**XP_020919974.1, bifunctional glutamate/proline--tRNA ligase isoform X2, Sus scrofa**

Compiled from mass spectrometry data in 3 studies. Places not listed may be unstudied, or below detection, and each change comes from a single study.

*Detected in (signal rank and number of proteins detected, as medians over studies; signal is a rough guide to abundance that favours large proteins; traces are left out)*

- muscle satellite cells — #250 of 2700 (1 study)
- skeletal muscle — #410 of 1800 (2 studies, 340 to 490)
- skeletal muscle (upper arm) — #400 of 1600 (1 study)
- heart — #430 of 1700 (1 study)
- skeletal muscle (thigh) — #440 of 1700 (1 study)
- biceps femoris muscle — #460 of 910 (1 study)
- triceps brachii muscle — #480 of 950 (1 study)

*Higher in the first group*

- DMD exon 52 deletion vs wild type, 4 months old, in skeletal muscle of domestic pigs: 2-fold (n=4)